== Protein tyrosine phosphatase non-receptor type 12 (PTPN12) in Bos taurus [A0A3Q1M0B4] ==

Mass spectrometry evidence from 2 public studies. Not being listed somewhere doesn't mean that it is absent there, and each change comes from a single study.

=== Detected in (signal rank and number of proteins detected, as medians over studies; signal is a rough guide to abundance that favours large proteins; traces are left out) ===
myoblasts	no. 1800 of 4800 (1 study)
testis	no. 2000 of 4400 (1 study)

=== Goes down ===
conventional differentiation medium vs undifferentiated myoblasts in myoblast medium [primary bovine myoblast lines derived from skeletal muscle and expanded in culture]: 1.5× (n=2)